**Putative pre-mRNA-splicing factor ATP-dependent RNA helicase DHX32 (Dhx32) in Mus musculus [Q8BZS9]**

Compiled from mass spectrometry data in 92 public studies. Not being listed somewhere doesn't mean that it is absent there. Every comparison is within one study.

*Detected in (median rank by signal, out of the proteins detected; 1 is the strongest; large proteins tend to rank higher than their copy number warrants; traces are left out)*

pancreatic islets — rank 890 of 5900 (5 studies, 650 to 1800)
lens fiber cells — rank 880 of 2300 (1 study)
CGR8 cells — rank 1800 of 6000 (1 study)
proximal colon — rank 1900 of 5900 (1 study)
distal colon — rank 1900 of 6000 (1 study)
colon epithelial cells — rank 2200 of 6800 (3 studies, 1600 to 3000)
MIN6 cells — rank 2100 of 5600 (2 studies, 1400 to 2800)
gastric epithelial cells — rank 1900 of 4400 (1 study)
brown adipose tissue — rank 2300 of 6100 (3 studies, 2200 to 3500)
primary neurons — rank 2900 of 9200 (1 study)
visceral adipose tissue — rank 2900 of 8700 (1 study)
ileum — rank 2600 of 6100 (1 study)
Paneth cells (Mus musculus with Salmonella enterica) — rank 2300 of 4600 (1 study)
gastruloids — rank 2400 of 5000 (1 study)
lung adenocarcinoma cells — rank 2600 of 5500 (1 study)
Paneth cells — rank 2400 of 4600 (1 study)
subcutaneous adipose tissue — rank 3400 of 8700 (1 study)
embryonic stem cells — rank 3200 of 7200 (4 studies, 2000 to 5000)
kidney medullary cells — rank 2500 of 4200 (1 study)
colon epithelium (Mus musculus with Citrobacter rodentium) — rank 3100 of 6300 (1 study)
pancreas — rank 3600 of 7400 (2 studies, 3300 to 3900)
retina — rank 3400 of 6500 (2 studies, 3200 to 3600)
epididymal white adipose tissue — rank 3500 of 6700 (2 studies, 3200 to 3900)
adipose tissue — rank 3500 of 6500 (1 study)
embryo head — rank 4000 of 7400 (1 study)
striatum — rank 4300 of 8800 (1 study)
Hepa 1-6 cells — rank 3600 of 6100 (2 studies, 3100 to 4100)
colon — rank 4400 of 8800 (3 studies, 2400 to 5000)
kidney — rank 4800 of 11000 (1 study)
gonadal white adipocytes — rank 4100 of 7600 (1 study)
stomach — rank 4000 of 7400 (2 studies, 3400 to 4700)
testis — rank 4200 of 7800 (4 studies, 2800 to 5000)
neocortex — rank 3400 of 5100 (1 study)
intestinal epithelial cells — rank 4100 of 7300 (1 study)
brain — rank 4900 of 9400 (3 studies, 4900 to 5500)
round spermatids — rank 4300 of 7000 (1 study)
gonadal adipose tissue — rank 4100 of 6400 (1 study)
subcutaneous white adipose tissue — rank 4200 of 6900 (2 studies, 3300 to 5200)
cortical neurons — rank 4400 of 6900 (1 study)
liver — rank 4600 of 7400 (11 studies, middle half 4400 to 4700)
lung — rank 4700 of 7700 (2 studies, 4300 to 5100)
cerebral cortex — rank 5100 of 8600 (1 study)
IMG microglial cells — rank 5000 of 8300 (1 study)
large intestine — rank 4700 of 7300 (1 study)
NIH-3T3 cells — rank 4600 of 6800 (1 study)
cortical astrocytes — rank 4500 of 6500 (1 study)
hepatoma cells — rank 5200 of 8600 (1 study)
spermatogonia — rank 4800 of 7300 (1 study)
spermatocytes — rank 4800 of 7000 (1 study)
thalamus — rank 5500 of 8800 (1 study)
intestine — rank 5200 of 8000 (1 study)
thoracic aorta — rank 5300 of 7900 (1 study)
blood progenitor cells — rank 5400 of 8300 (1 study)
B16-F10 cells — rank 5200 of 7400 (1 study)
embryonic fibroblasts — rank 5400 of 7800 (2 studies, 4500 to 6200)
glomeruli — rank 6500 of 9700 (1 study)

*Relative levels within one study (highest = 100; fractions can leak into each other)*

fractions of neural stem cells: cytosol 100, whole 55, nucleus 15

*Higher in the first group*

primary B cells from mouse lymph nodes | activated vs naive | 4.3× (n=3)
B cells purified from lymph nodes of adult C57BL/6 mice | anti-CD40 + IL-4 (40 h) vs naive | 3× (n=3)
B cells purified from lymph nodes of adult C57BL/6 mice | anti-IgM + anti-CD40 + IL-4 (40 h) vs naive | 5.5× (n=3)
B cells purified from lymph nodes of adult C57BL/6 mice | anti-IgM + IL-4 (40 h) vs naive | 4.4× (n=3)
46C mouse embryonic stem cells | 2i + LIF medium vs serum + LIF medium | 1.8× (n=2)
kidney of male mice | ischemia-reperfusion injury vs sham, both on control diet | 1.7× (n=3)
kidney of male mice | ischemia-reperfusion injury vs sham, both on methionine-deprived diet | 1.5× (n=3)
liver of C57BL/6J mice | 4 weeks vs 1 week of age | 2.4× (n=10)
allograft tumors of mouse melanoma cells grown in C57BL/6 mice | Ndufs4 knockout vs non-targeting control | 1.6× (n=4)
mouse MH22a hepatoma cells | tirapazamine-resistant subline (kept in 5 µM tirapazamine) vs parental line | 1.5× (n=3)
CD11b-positive microglia isolated from cerebrum of mice | APP NL-G-F knock-in vs wild type, 12 months old | 1.8× (n=3)
sorted male germ cells from mouse testis | round spermatids vs late diplotene spermatocytes | 1.8× (n=3)
subcutaneous white adipose tissue of male C57BL/6J mice | cold (5 °C) vs thermoneutral (30 °C), 3 weeks | 1.8× (n=5)

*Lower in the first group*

B cells purified from lymph nodes of adult C57BL/6 mice | anti-IgM + anti-CD40 (40 h) vs naive | quantified only in naive (n=3)
brain of C57BL/6J mice | 4 weeks vs 1 week of age | 3.4× (n=9)
decellularized extracellular matrix of colon from mice | DSS colitis day 10 vs healthy | 3.4× (n=5)
EpCAM+ colonic epithelial cells sorted from distal colon of C57BL/6 mice | wild-type C. rodentium-attached cells (6 dpi) vs uninfected | 1.9× (n=3)
EpCAM+ colonic epithelial cells sorted from distal colon of C57BL/6 mice | CRM12 C. rodentium-attached cells (6 dpi) vs uninfected | 2.1× (n=3)
in vitro activated cytotoxic T lymphocytes from mouse, maintained in IL-2 | Usp30 knockout vs wild type, IL-2 maintained | 1.7× (n=4)
in vitro activated cytotoxic T lymphocytes from mouse, maintained in IL-2 | cycloheximide vs none, during 4.5 h anti-CD3 restimulation, Usp30 knockout | 1.9× (n=4)
mouse embryonic fibroblasts and early iPSC colonies during reprogramming with Yamanaka factors | CYLD-deficient vs wild-type, day 4 of reprogramming | 1.8× (n=3)
mouse embryonic stem cells (E14TG2a) differentiated towards epiblast-like cells | 24 h of epiblast-like cell induction vs untreated | 1.6× (n=4)
mouse embryonic stem cells (E14TG2a) differentiated towards epiblast-like cells | 48 h of epiblast-like cell induction vs untreated | 1.9× (n=4)
mouse embryonic stem cells (E14TG2a) differentiated towards epiblast-like cells | 72 h of epiblast-like cell induction vs untreated | 1.5× (n=4)
mouse E14Tg2a embryonic stem cells | serum/LIF steady state vs 2iL ground state | 2.1× (n=3)
mouse E14Tg2a embryonic stem cells | 2iL to serum/LIF for 1 day vs 2iL | quantified only in 2iL ground state (n=3)
mouse E14Tg2a embryonic stem cells | 2iL to serum/LIF for 7 days vs 2iL | 1.7× (n=3)
epididymal visceral white adipose tissue of mice | 8 weeks high-fat diet vs 8 weeks regular chow | quantified only in chow 8 wk (n=5)
epididymal visceral white adipose tissue of mice | 4 weeks high-fat diet then 4 weeks chow vs 8 weeks regular chow | quantified only in chow 8 wk (n=5)
mouse embryonic stem cell-derived gastruloids | 96 h vs 0 h | 1.7× (n=3)
intestinal epithelial cells isolated from the colon of mice | wild-type Citrobacter rodentium infection vs uninfected | 1.3× (n=2)
liver of mice | CDAHFD vs regular chow | 1.5× (n=6)
islets of Langerhans from young adult mice | beta-cell Atg7 knockout vs littermate control | 1.5× (n=3)

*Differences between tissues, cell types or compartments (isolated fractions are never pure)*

Mus musculus | kidney vs brain | 1.3× higher (n=2)
Mus musculus | liver vs brain | 1.5× higher (n=2)
mouse neural stem cells | nucleus vs whole cell input | 3× lower (n=4)
mouse neural stem cells | nucleus vs cytosol | 5.6× lower (n=4)